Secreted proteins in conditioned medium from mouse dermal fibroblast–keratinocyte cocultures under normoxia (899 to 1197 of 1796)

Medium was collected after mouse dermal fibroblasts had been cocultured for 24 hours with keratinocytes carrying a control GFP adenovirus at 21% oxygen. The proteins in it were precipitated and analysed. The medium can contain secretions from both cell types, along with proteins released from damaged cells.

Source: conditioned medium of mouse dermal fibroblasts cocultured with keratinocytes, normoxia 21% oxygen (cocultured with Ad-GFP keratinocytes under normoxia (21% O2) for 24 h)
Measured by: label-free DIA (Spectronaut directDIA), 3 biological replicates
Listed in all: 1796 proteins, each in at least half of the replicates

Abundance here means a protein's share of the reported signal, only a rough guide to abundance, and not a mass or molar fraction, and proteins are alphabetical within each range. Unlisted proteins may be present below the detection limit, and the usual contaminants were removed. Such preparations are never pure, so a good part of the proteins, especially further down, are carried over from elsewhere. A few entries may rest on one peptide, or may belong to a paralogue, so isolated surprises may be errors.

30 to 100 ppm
Abracl – Costars family protein ABRACL [Q4KML4]
Actl6a – Actin-like protein 6A [Q9Z2N8]: annotated in: nucleus
Adam12 – Disintegrin and metalloproteinase domain-containing protein 12 [Q61824]: annotated in: membrane
Adam15 – Disintegrin and metalloproteinase domain-containing protein 15 [O88839]: annotated in: endomembrane system and cell junction
Adgrg1 – Adhesion G-protein coupled receptor G1 [Q8K209]: annotated in: cell membrane and secreted
Adh7 – All-trans-retinol dehydrogenase [NAD(+)] ADH7 [Q64437]: annotated in: cytoplasm
Adk – Adenosine kinase [P55264]: annotated in: nucleus and cytoplasm
Adsl – Adenylosuccinate lyase [P54822]
Afm – Afamin [O89020]: annotated in: secreted
Ahcyl2/Ahcyl1 – Putative adenosylhomocysteinase 3 [Q68FL4]: annotated in: cytoplasm and microsome
Ahsa1 – Activator of 90 kDa heat shock protein ATPase homolog 1 [Q8BK64]: annotated in: cytoplasm and cytosol
Ak3 – GTP:AMP phosphotransferase AK3, mitochondrial [Q9WTP7]: annotated in: mitochondrion
Alad – Delta-aminolevulinic acid dehydratase [P10518]: annotated in: cytoplasm and cytosol
Aldh2 – Aldehyde dehydrogenase, mitochondrial [P47738]: annotated in: mitochondrion
Aldh7a1 – Alpha-aminoadipic semialdehyde dehydrogenase [Q9DBF1]: annotated in: cytoplasm and cytosol
Ankdd1b – Ankyrin repeat and death domain-containing protein 1B [Q14DN9]
Anxa4 – Annexin A4 [P97429]: annotated in: zymogen granule membrane
Ap2a2 – AP-2 complex subunit alpha-2 [P17427]: annotated in: cell membrane and membrane
Apeh – Acylamino-acid-releasing enzyme [Q8R146]: annotated in: cytoplasm
Apex1 – DNA repair nuclease/redox regulator APEX1 [P28352]: annotated in: nucleus and nucleolus
Aprt – Adenine phosphoribosyltransferase [P08030]: annotated in: cytoplasm
Arhgdib – Rho GDP-dissociation inhibitor 2 [Q61599]: annotated in: cytoplasm and cytosol
Arpp19 – cAMP-regulated phosphoprotein 19 [P56212]: annotated in: cytoplasm
Arsa – Arylsulfatase A [P50428]: annotated in: endoplasmic reticulum and lysosome
Atp5if1 – ATPase inhibitor, mitochondrial [O35143]: annotated in: mitochondrion
B3GNT2 – N-acetyllactosaminide beta-1,3-N-acetylglucosaminyltransferase 2 [Q9Z222]: annotated in: Golgi
Bcap31 – B-cell receptor-associated protein 31 [Q61335]: annotated in: endoplasmic reticulum
Bcl2l15 – Bcl-2-like protein 15 [Q08ED0]
Blvra – Biliverdin reductase A [Q9CY64]: annotated in: cytoplasm and cytosol
Bpifc – BPI fold-containing family C protein [Q8C186]: annotated in: secreted
Bpnt1 – 3'(2'),5'-bisphosphate nucleotidase 1 [Q9Z0S1]
Bsg – Basigin [P18572]: annotated in: cell membrane and photoreceptor inner segment
Btd – Biotinidase [Q8CIF4]: annotated in: secreted and extracellular space
Ca13 – Carbonic anhydrase 13 [Q9D6N1]
Cab39 – Calcium-binding protein 39 [Q06138]: annotated in: cytoplasm
Cacybp – Calcyclin-binding protein [Q9CXW3]: annotated in: nucleus and cytoplasm
Cant1 – Soluble calcium-activated nucleotidase 1 [Q8VCF1]: annotated in: endoplasmic reticulum and Golgi
Canx – Calnexin [P35564]: annotated in: endoplasmic reticulum and mitochondrion
Cbx1 – Chromobox protein homolog 1 [P83917]: annotated in: nucleus
Cbx3 – Chromobox protein homolog 3 [P23198]: annotated in: nucleus
Ccl20 – C-C motif chemokine 20 [O89093]: annotated in: secreted
Ccn3 – CCN family member 3 [Q64299]: annotated in: secreted and cytoplasm
Cd109 – CD109 antigen [Q8R422]: annotated in: cell membrane
Cdc37 – Hsp90 co-chaperone Cdc37 [Q61081]: annotated in: cytoplasm
Ces2e – Pyrethroid hydrolase Ces2e [Q8BK48]: annotated in: microsome
Cfb – Complement factor B [P04186]: annotated in: secreted and cell surface
Chmp4b – Charged multivesicular body protein 4b [Q9D8B3]: annotated in: cytoplasm and cytosol
Chordc1 – Cysteine and histidine-rich domain-containing protein 1 [Q9D1P4]
Chst14 – Carbohydrate sulfotransferase 14 [Q80V53]: annotated in: Golgi
Cilp – Cartilage intermediate layer protein 1 [Q66K08]: annotated in: secreted and extracellular space
Ckb – Creatine kinase B-type [Q04447]: annotated in: cytoplasm and cytosol
Cltb – Clathrin light chain B [Q6IRU5]: annotated in: cytoplasmic vesicle membrane and membrane
Colgalt1 – Procollagen galactosyltransferase 1 [Q8K297]: annotated in: endoplasmic reticulum
Cops3 – COP9 signalosome complex subunit 3 [O88543]: annotated in: cytoplasm and nucleus
Cops6 – COP9 signalosome complex subunit 6 [O88545]: annotated in: cytoplasm and nucleus
Copz1 – Coatomer subunit zeta-1 [P61924]: annotated in: cytoplasm and Golgi
Creg1 – Protein CREG1 [O88668]: annotated in: secreted
Crlf1 – Cytokine receptor-like factor 1 [Q9JM58]: annotated in: secreted
Crtap – Cartilage-associated protein [Q9CYD3]: annotated in: secreted and extracellular space
Cse1l – Exportin-2 [Q9ERK4]: annotated in: cytoplasm and nucleus
Ctbp1/Ctbp2 – C-terminal-binding protein 1 [O88712]: annotated in: cytoplasm and nucleus
Ctnna1 – Catenin alpha-1 [P26231]: annotated in: cytoplasm and cytoskeleton
Ctps1 – CTP synthase 1 [P70698]: annotated in: cytoplasm and cytosol
Ctso – Cathepsin O [Q8BM88]: annotated in: lysosome
Cxcl12 – Stromal cell-derived factor 1 [P40224]: annotated in: secreted
Cyfip1 – Cytoplasmic FMR1-interacting protein 1 [Q7TMB8]: annotated in: cytoplasm and perinuclear region
Dars1 – Aspartate--tRNA ligase, cytoplasmic [Q922B2]: annotated in: cytoplasm
Dbnl – Drebrin-like protein [Q62418]: annotated in: cytoplasm and cytoskeleton
Dcbld2 – Discoidin, CUB and LCCL domain-containing protein 2 [Q91ZV3]: annotated in: membrane
Ddx17 – Probable ATP-dependent RNA helicase DDX17 [Q501J6]: annotated in: nucleus and nucleolus
Ddx39b – Spliceosome RNA helicase Ddx39b [Q9Z1N5]: annotated in: nucleus and cytoplasm
Ddx6 – Probable ATP-dependent RNA helicase DDX6 [P54823]: annotated in: cytoplasm and p-body
Denr – Density-regulated protein [Q9CQJ6]: annotated in: cytoplasm
Dnajb11 – DnaJ homolog subfamily B member 11 [Q99KV1]: annotated in: endoplasmic reticulum
Dnajc10 – DnaJ homolog subfamily C member 10 [Q9DC23]: annotated in: endoplasmic reticulum
Dnm2 – Dynamin-2 [P39054]: annotated in: cytoplasm and cytoskeleton
Dync1i2 – Cytoplasmic dynein 1 intermediate chain 2 [O88487]: annotated in: cytoplasm and cytoskeleton
Dync1li1 – Cytoplasmic dynein 1 light intermediate chain 1 [Q8R1Q8]: annotated in: cytoplasm and chromosome
Eda2r – Tumor necrosis factor receptor superfamily member 27 [Q8BX35]: annotated in: membrane
Edn1 – Endothelin-1 [P22387]: annotated in: secreted
Efhd2 – EF-hand domain-containing protein D2 [Q9D8Y0]: annotated in: membrane raft
Efna1 – Ephrin-A1 [P52793]: annotated in: cell membrane and secreted
Eif2a – Eukaryotic translation initiation factor 2A [Q8BJW6]
Eif3c – Eukaryotic translation initiation factor 3 subunit C [Q8R1B4]: annotated in: cytoplasm
Eif3h – Eukaryotic translation initiation factor 3 subunit H [Q91WK2]: annotated in: cytoplasm
Eif3j1/Eif3j2 – Eukaryotic translation initiation factor 3 subunit J-A [Q3UGC7]: annotated in: cytoplasm
Eif4e – Eukaryotic translation initiation factor 4E [P63073]: annotated in: cytoplasm and p-body
Eif4g1 – Eukaryotic translation initiation factor 4 gamma 1 [Q6NZJ6]: annotated in: cytoplasm and nucleus
Eif4h – Eukaryotic translation initiation factor 4H [Q9WUK2]: annotated in: cytoplasm and perinuclear region
Eif6 – Eukaryotic translation initiation factor 6 [O55135]: annotated in: cytoplasm and nucleus
Elavl1 – ELAV-like protein 1 [P70372]: annotated in: cytoplasm and nucleus
Elob – Elongin-B [P62869]: annotated in: nucleus
Emilin2 – EMILIN-2 [Q8K482]: annotated in: secreted and extracellular space
Enah – Protein enabled homolog [Q03173]: annotated in: cytoplasm and cytoskeleton
Endou – Uridylate-specific endoribonuclease [Q3V188]: annotated in: secreted
Epha4 – Ephrin type-A receptor 4 [Q03137]: annotated in: cell membrane and cell projection
Erh – Enhancer of rudimentary homolog [P84089]: annotated in: nucleus
Ero1a – ERO1-like protein alpha [Q8R180]: annotated in: endoplasmic reticulum and Golgi
Etfb – Electron transfer flavoprotein subunit beta [Q9DCW4]: annotated in: mitochondrion
Fabp4 – Fatty acid-binding protein, adipocyte [P04117]: annotated in: cytoplasm and nucleus
Fermt2 – Fermitin family homolog 2 [Q8CIB5]: annotated in: cytoplasm and cell cortex
Fhl1 – Four and a half LIM domains protein 1 [P97447]: annotated in: cytoplasm and nucleus
Fkbp14 – Peptidyl-prolyl cis-trans isomerase FKBP14 [P59024]: annotated in: endoplasmic reticulum
Fuca2 – Plasma alpha-L-fucosidase [Q99KR8]: annotated in: secreted
Furin – Furin [P23188]: annotated in: Golgi and cell membrane
G6pdx – Glucose-6-phosphate 1-dehydrogenase X [Q00612]: annotated in: cytoplasm and cytosol
Galns – N-acetylgalactosamine-6-sulfatase [Q571E4]: annotated in: lysosome
Gclm – Glutamate--cysteine ligase regulatory subunit [O09172]
Glb1 – Beta-galactosidase [P23780]: annotated in: lysosome
Glg1 – Golgi apparatus protein 1 [Q61543]: annotated in: cell membrane and Golgi
Glod4 – Glyoxalase domain-containing protein 4 [Q9CPV4]: annotated in: mitochondrion
Glrx3 – Glutaredoxin-3 [Q9CQM9]: annotated in: cytoplasm and cytosol
Gmppb – Mannose-1-phosphate guanylyltransferase catalytic subunit beta [Q8BTZ7]: annotated in: cytoplasm
Gna11/Gnaq/Gna14 – Guanine nucleotide-binding protein subunit alpha-11 [P21278]: annotated in: cell membrane and cytoplasm
Gnai2 – Guanine nucleotide-binding protein G(i) subunit alpha-2 [P08752]: annotated in: cytoplasm and cytoskeleton
Gnb1 – Guanine nucleotide-binding protein G(I)/G(S)/G(T) subunit beta-1 [P62874]
Golm1 – Golgi membrane protein 1 [Q91XA2]: annotated in: Golgi
Gorasp2 – Golgi reassembly-stacking protein 2 [Q99JX3]: annotated in: Golgi and endoplasmic reticulum
Gps1 – COP9 signalosome complex subunit 1 [Q99LD4]: annotated in: cytoplasm and nucleus
Grb2 – Growth factor receptor-bound protein 2 [Q60631]: annotated in: nucleus and cytoplasm
Gsr – Glutathione reductase, mitochondrial [P47791]: annotated in: mitochondrion and cytoplasm
Gss – Glutathione synthetase [P51855]
H1-0 – Histone H1.0 [P10922]: annotated in: nucleus and chromosome
Hdlbp – Vigilin [Q8VDJ3]: annotated in: cytoplasm and nucleus
Hgs – Hepatocyte growth factor-regulated tyrosine kinase substrate [Q99LI8]: annotated in: cytoplasm and early endosome membrane
Hk1 – Hexokinase-1 [P17710]: annotated in: mitochondrion and cytoplasm
Hmgb2 – High mobility group protein B2 [P30681]: annotated in: nucleus and chromosome
Hnrnpu – Heterogeneous nuclear ribonucleoprotein U [Q8VEK3]: annotated in: nucleus and chromosome
Hspa13 – Heat shock 70 kDa protein 13 [Q8BM72]: annotated in: microsome and endoplasmic reticulum
Hyal1 – Hyaluronidase-1 [Q91ZJ9]: annotated in: secreted and lysosome
Iars1 – Isoleucine--tRNA ligase, cytoplasmic [Q8BU30]: annotated in: cytoplasm and cytosol
Ide – Insulin-degrading enzyme [Q9JHR7]: annotated in: cytoplasm and cytosol
Idh3a – Isocitrate dehydrogenase [NAD] subunit alpha, mitochondrial [Q9D6R2]: annotated in: mitochondrion
Ifi30 – Gamma-interferon-inducible lysosomal thiol reductase [Q9ESY9]: annotated in: secreted and lysosome
Igf2 – Insulin-like growth factor 2 [P09535]: annotated in: secreted
Igsf10 – Immunoglobulin superfamily member 10 [Q3V1M1]: annotated in: secreted
Il1rap – Interleukin-1 receptor accessory protein [Q61730]: annotated in: cell membrane and secreted
Il4r – Interleukin-4 receptor subunit alpha [P16382]: annotated in: cell membrane and secreted
Impdh2 – Inosine-5'-monophosphate dehydrogenase 2 [P24547]: annotated in: cytoplasm and nucleus
Inhbb – Inhibin beta B chain [Q04999]: annotated in: secreted
Ipo7 – Importin-7 [Q9EPL8]: annotated in: cytoplasm and nucleus
Ist1 – IST1 homolog [Q9CX00]: annotated in: cytoplasmic vesicle and cytoplasm
Itgav – Integrin alpha-V [P43406]: annotated in: cell membrane and cell junction
Itpa – Inosine triphosphate pyrophosphatase [Q9D892]: annotated in: cytoplasm
Klk11 – Kallikrein-11 [Q9QYN3]: annotated in: secreted
Lama5 – Laminin subunit alpha-5 [Q61001]: annotated in: secreted and extracellular space
Lars1 – Leucine--tRNA ligase, cytoplasmic [Q8BMJ2]: annotated in: cytoplasm
Ldhb – L-lactate dehydrogenase B chain [P16125]: annotated in: cytoplasm and mitochondrion
Lipa – Lysosomal acid lipase/cholesteryl ester hydrolase [Q9Z0M5]: annotated in: lysosome
Ltbp3 – Latent-transforming growth factor beta-binding protein 3 [Q61810]: annotated in: secreted and extracellular space
Ltbp4 – Latent-transforming growth factor beta-binding protein 4 [Q8K4G1]: annotated in: secreted and extracellular space
M6pr – Cation-dependent mannose-6-phosphate receptor [P24668]: annotated in: lysosome
Manba – Beta-mannosidase [Q8K2I4]: annotated in: lysosome
Marcksl1 – MARCKS-related protein [P28667]: annotated in: cytoplasm and cytoskeleton
Matn2 – Matrilin-2 [O08746]: annotated in: secreted
Mesd – LRP chaperone MESD [Q9ERE7]: annotated in: endoplasmic reticulum
Mfap2 – Microfibrillar-associated protein 2 [P55002]: annotated in: secreted and extracellular space
Mgat2 – Alpha-1,6-mannosyl-glycoprotein 2-beta-N-acetylglucosaminyltransferase [Q921V5]: annotated in: Golgi
Mmp8 – Neutrophil collagenase [O70138]: annotated in: cytoplasmic granule and secreted
Msrb3 – Methionine-R-sulfoxide reductase B3, mitochondrial [Q8BU85]: annotated in: endoplasmic reticulum
Mtap – S-methyl-5'-thioadenosine phosphorylase [Q9CQ65]: annotated in: cytoplasm and nucleus
Mvp – Major vault protein [Q9EQK5]: annotated in: cytoplasm and nucleus
Mybbp1a – Myb-binding protein 1A [Q7TPV4]: annotated in: nucleus and nucleolus
Myo1c – Unconventional myosin-Ic [Q9WTI7]: annotated in: cytoplasm and nucleus
Nans – N-acetylneuraminate-9-phosphate synthase [Q99J77]: annotated in: cytoplasm
Nap1l4 – Nucleosome assembly protein 1-like 4 [Q78ZA7]: annotated in: nucleus and cytoplasm
Naxe – NAD(P)H-hydrate epimerase [Q8K4Z3]: annotated in: mitochondrion and secreted
Nedd8 – Ubiquitin-like protein NEDD8 [P29595]: annotated in: nucleus
Nherf1 – Na(+)/H(+) exchange regulatory cofactor NHE-RF1 [P70441]: annotated in: cytoplasm and apical cell membrane
Nln – Neurolysin, mitochondrial [Q91YP2]: annotated in: mitochondrion and cytoplasm
Npm3 – Nucleoplasmin-3 [Q9CPP0]: annotated in: nucleus and nucleolus
Nptn – Neuroplastin [P97300]: annotated in: cell membrane and postsynaptic density
Ntn1 – Netrin-1 [O09118]: annotated in: secreted and cytoplasm
Nucb2 – Nucleobindin-2 [P81117]: annotated in: cytoplasm and perikaryon
Nutf2 – Nuclear transport factor 2 [P61971]: annotated in: cytoplasm and cytosol
Olfm1 – Noelin [O88998]: annotated in: secreted and synapse
Omd – Osteomodulin [O35103]: annotated in: secreted and extracellular space
Pck2 – Phosphoenolpyruvate carboxykinase [GTP], mitochondrial [Q8BH04]: annotated in: mitochondrion
Pcnp – PEST proteolytic signal-containing nuclear protein [Q6P8I4]: annotated in: nucleus
Pdap1 – 28 kDa heat- and acid-stable phosphoprotein [Q3UHX2]
Pdcd5 – Programmed cell death protein 5 [P56812]
Pepd – Xaa-Pro dipeptidase [Q11136]
Pfdn2 – Prefoldin subunit 2 [O70591]: annotated in: nucleus and cytoplasm
Pfn2 – Profilin-2 [Q9JJV2]: annotated in: cytoplasm and cytoskeleton
Pgls – 6-phosphogluconolactonase [Q9CQ60]: annotated in: cytoplasm
Pgm3 – Phosphoacetylglucosamine mutase [Q9CYR6]
Pgp – Glycerol-3-phosphate phosphatase [Q8CHP8]
Pin4 – Peptidyl-prolyl cis-trans isomerase NIMA-interacting 4 [Q9CWW6]: annotated in: nucleus and nucleolus
Pla2g15 – Lysosomal phospholipase A and acyltransferase [Q8VEB4]: annotated in: secreted and lysosome
Plaa – Phospholipase A-2-activating protein [P27612]: annotated in: nucleus and cytoplasm
Plaur – Urokinase plasminogen activator surface receptor [P35456]: annotated in: cell membrane and secreted
Plcb3 – 1-phosphatidylinositol 4,5-bisphosphate phosphodiesterase beta-3 [P51432]: annotated in: cytoplasm and membrane
Plp2 – Proteolipid protein 2 [Q9R1Q7]: annotated in: membrane
Plxnb2 – Plexin-B2 [B2RXS4]: annotated in: cell membrane
Ppid – Peptidyl-prolyl cis-trans isomerase D [Q9CR16]: annotated in: cytoplasm and nucleus
Ppil1 – Peptidyl-prolyl cis-trans isomerase-like 1 [Q9D0W5]: annotated in: nucleus
Ppp1ca – Serine/threonine-protein phosphatase PP1-alpha catalytic subunit [P62137]: annotated in: cytoplasm and nucleus
Ppp1r12a – Protein phosphatase 1 regulatory subunit 12A [Q9DBR7]: annotated in: cytoplasm and cytoskeleton
Ppp1r14a – Protein phosphatase 1 regulatory subunit 14A [Q91VC7]: annotated in: cytoplasm
Ppp1r14b – Protein phosphatase 1 regulatory subunit 14B [Q62084]: annotated in: cytoplasm
Ppp1r7 – Protein phosphatase 1 regulatory subunit 7 [Q3UM45]: annotated in: nucleus
Prcp – Lysosomal Pro-X carboxypeptidase [Q7TMR0]: annotated in: lysosome
Prkar2b – cAMP-dependent protein kinase type II-beta regulatory subunit [P31324]: annotated in: cytoplasm and cell membrane
Prl7c1 – Prolactin-7C1 [Q9CRB5]: annotated in: secreted
Prrc1 – Protein PRRC1 [Q3UPH1]: annotated in: Golgi and cytoplasm
Psmc1 – 26S proteasome regulatory subunit 4 [P62192]: annotated in: cytoplasm and nucleus
Psmc3 – 26S proteasome regulatory subunit 6A [O88685]: annotated in: cytoplasm and nucleus
Psmc5 – 26S proteasome regulatory subunit 8 [P62196]: annotated in: cytoplasm and nucleus
Psmc6 – 26S proteasome regulatory subunit 10B [P62334]: annotated in: cytoplasm and nucleus
Psmd3 – 26S proteasome non-ATPase regulatory subunit 3 [P14685]
Psmd4 – 26S proteasome non-ATPase regulatory subunit 4 [O35226]
Psmd5 – 26S proteasome non-ATPase regulatory subunit 5 [Q8BJY1]
Ptgds – Prostaglandin-H2 D-isomerase [O09114]: annotated in: rough endoplasmic reticulum and nucleus
Pthlh – Parathyroid hormone-related protein [P22858]: annotated in: secreted and cytoplasm
Ptpa – Serine/threonine-protein phosphatase 2A activator [P58389]: annotated in: cytoplasm and nucleus
Ptpn11 – Tyrosine-protein phosphatase non-receptor type 11 [P35235]: annotated in: cytoplasm
Pura – Transcriptional activator protein Pur-alpha [P42669]: annotated in: nucleus
Qars1 – Glutamine--tRNA ligase [Q8BML9]: annotated in: cytoplasm and cytosol
Qpct – Glutaminyl-peptide cyclotransferase [Q9CYK2]: annotated in: secreted
Rab5c – Ras-related protein Rab-5C [P35278]: annotated in: cell membrane and early endosome membrane
Rab6a – Ras-related protein Rab-6A [P35279]: annotated in: Golgi and cytoplasmic vesicle
Rala/Ralb – Ras-related protein Ral-A [P63321]: annotated in: cell membrane and cleavage furrow
Rangap1 – Ran GTPase-activating protein 1 [P46061]: annotated in: cytoplasm and nucleus
Rbx1 – E3 ubiquitin-protein ligase RBX1 [P62878]: annotated in: cytoplasm and nucleus
Rexo2 – Oligoribonuclease, mitochondrial [Q9D8S4]: annotated in: mitochondrion and cytoplasm
Rnase1 – Ribonuclease pancreatic [P00683]: annotated in: secreted
Rpl13a – Large ribosomal subunit protein uL13 [P19253]: annotated in: cytoplasm
Rpl17 – Large ribosomal subunit protein uL22 [Q9CPR4]: annotated in: cytoplasm
Rpl21 – Large ribosomal subunit protein eL21 [O09167]: annotated in: cytoplasm and cytosol
Rpl23a – Large ribosomal subunit protein uL23 [P62751]: annotated in: cytoplasm and nucleus
Rpl24 – Large ribosomal subunit protein eL24 [Q8BP67]: annotated in: cytoplasm
Rpl27 – Large ribosomal subunit protein eL27 [P61358]: annotated in: cytoplasm and cytosol
Rpl27a – Large ribosomal subunit protein uL15 [P14115]: annotated in: cytoplasm
Rpl28 – Large ribosomal subunit protein eL28 [P41105]: annotated in: cytoplasm
Rpl3 – Large ribosomal subunit protein uL3 [P27659]: annotated in: nucleus and nucleolus
Rpl34 – Large ribosomal subunit protein eL34 [Q9D1R9]: annotated in: cytoplasm and cytosol
Rpl37a – Large ribosomal subunit protein eL43 [P61514]: annotated in: cytoplasm
Rpl4 – Large ribosomal subunit protein uL4 [Q9D8E6]: annotated in: cytoplasm
Rpl5 – Large ribosomal subunit protein uL18 [P47962]: annotated in: cytoplasm and nucleus
Rplp1 – Large ribosomal subunit protein P1 [P47955]
Rps13 – Small ribosomal subunit protein uS15 [P62301]: annotated in: cytoplasm and nucleus
Rps19 – Small ribosomal subunit protein eS19 [Q9CZX8]: annotated in: cytoplasm and nucleus
Rps23 – Small ribosomal subunit protein uS12 [P62267]: annotated in: cytoplasm and cytosol
Rps26 – Small ribosomal subunit protein eS26 [P62855]: annotated in: cytoplasm and cytosol
Rras2 – Ras-related protein R-Ras2 [P62071]: annotated in: cell membrane and Golgi
Rtn3 – Reticulon-3 [Q9ES97]: annotated in: endoplasmic reticulum and Golgi
Ruvbl2 – RuvB-like 2 [Q9WTM5]: annotated in: nucleus and nucleoplasm
S100a10 – Protein S100-A10 [P08207]
S100a13 – Protein S100-A13 [P97352]: annotated in: cytoplasm and secreted
Sae1 – SUMO-activating enzyme subunit 1 [Q9R1T2]: annotated in: nucleus
Sarnp – SAP domain-containing ribonucleoprotein [Q9D1J3]: annotated in: nucleus
Sdf2 – Stromal cell-derived factor 2 [Q9DCT5]: annotated in: secreted
Sec23b – Protein transport protein Sec23B [Q9D662]: annotated in: cytoplasmic vesicle and copii-coated vesicle membrane
Sec24a – Protein transport protein Sec24A [Q3U2P1]: annotated in: cytoplasmic vesicle and copii-coated vesicle membrane
Sec61b – Protein transport protein Sec61 subunit beta [Q9CQS8]: annotated in: endoplasmic reticulum
Selenof – Selenoprotein F [Q9ERR7]: annotated in: endoplasmic reticulum
Septin8 – Septin-8 [Q8CHH9]: annotated in: cytoplasm and cytoskeleton
Serpina3g – Serine protease inhibitor A3G [Q5I2A0]: annotated in: cytoplasm and nucleus
Serpinb11 – Serpin B11 [Q9CQV3]: annotated in: cytoplasm
Sf1 – Splicing factor 1 [Q64213]: annotated in: nucleus
Sf3a1 – Splicing factor 3A subunit 1 [Q8K4Z5]: annotated in: nucleus
Sh3bgrl – Adapter Sh3bgrl [Q9JJU8]: annotated in: cytoplasm and cytosol
Sh3gl1 – Endophilin-A2 [Q62419]: annotated in: cytoplasm and early endosome membrane
Slc25a5 – ADP/ATP translocase 2 [P51881]: annotated in: mitochondrion and membrane
Smarce1 – SWI/SNF-related matrix-associated actin-dependent regulator of chromatin subfamily E member 1 [O54941]: annotated in: nucleus
Snrpa – U1 small nuclear ribonucleoprotein A [Q62189]: annotated in: nucleus
Snrpd1 – Small nuclear ribonucleoprotein Sm D1 [P62315]: annotated in: cytoplasm and cytosol
Snrpg – Small nuclear ribonucleoprotein G [P62309]: annotated in: cytoplasm and cytosol
Snu13 – NHP2-like protein 1 [Q9D0T1]: annotated in: nucleus and nucleolus
Snx1 – Sorting nexin-1 [Q9WV80]: annotated in: endosome membrane and Golgi
Snx9 – Sorting nexin-9 [Q91VH2]: annotated in: cytoplasmic vesicle membrane and cell membrane
Spr – Sepiapterin reductase [Q64105]: annotated in: cytoplasm
Srsf6 – Serine/arginine-rich splicing factor 6 [Q3TWW8]: annotated in: nucleus
Srsf7 – Serine/arginine-rich splicing factor 7 [Q8BL97]: annotated in: nucleus and cytoplasm
Sub1 – Activated RNA polymerase II transcriptional coactivator p15 [P11031]: annotated in: nucleus
Tbcb – Tubulin-folding cofactor B [Q9D1E6]: annotated in: cytoplasm and cytoskeleton
Tcea1 – Transcription elongation factor A protein 1 [P10711]: annotated in: nucleus
Tgfb1i1 – Transforming growth factor beta-1-induced transcript 1 protein [Q62219]: annotated in: cell junction and focal adhesion
Thbs3 – Thrombospondin-3 [Q05895]
Thop1 – Thimet oligopeptidase [Q8C1A5]: annotated in: cytoplasm
Tmsb4x – Thymosin beta-4 [P20065]: annotated in: cytoplasm and cytoskeleton
Tnpo1 – Transportin-1 [Q8BFY9]: annotated in: cytoplasm and nucleus
Tpp2 – Tripeptidyl-peptidase 2 [Q64514]: annotated in: cytoplasm and nucleus
Tspan4 – Tetraspanin-4 [Q9DCK3]: annotated in: membrane
Twsg1 – Twisted gastrulation protein homolog 1 [Q9EP52]: annotated in: secreted
U2af2 – Splicing factor U2AF 65 kDa subunit [P26369]: annotated in: nucleus
Uap1 – UDP-N-acetylhexosamine pyrophosphorylase [Q91YN5]: annotated in: cytoplasm and cytosol
Ube2m – NEDD8-conjugating enzyme Ubc12 [P61082]
Ube2v2 – Ubiquitin-conjugating enzyme E2 variant 2 [Q9D2M8]
Ufc1 – Ubiquitin-fold modifier-conjugating enzyme 1 [Q9CR09]
Uso1 – General vesicular transport factor p115 [Q9Z1Z0]: annotated in: cytoplasm and cytosol
Vars1 – Valine--tRNA ligase [Q9Z1Q9]
Vasp – Vasodilator-stimulated phosphoprotein [P70460]: annotated in: cytoplasm and cytoskeleton
Vps26a – Vacuolar protein sorting-associated protein 26A [P40336]: annotated in: cytoplasm and endosome membrane
Vps26b – Vacuolar protein sorting-associated protein 26B [Q8C0E2]: annotated in: cytoplasm and membrane
Vwa1 – von Willebrand factor A domain-containing protein 1 [Q8R2Z5]: annotated in: secreted and extracellular space
Wfdc18 – WAP four-disulfide core domain protein 18 [P62810]: annotated in: secreted
Xpo1 – Exportin-1 [Q6P5F9]: annotated in: cytoplasm and nucleus
Znf207 – BUB3-interacting and GLEBS motif-containing protein ZNF207 [Q9JMD0]: annotated in: nucleus and chromosome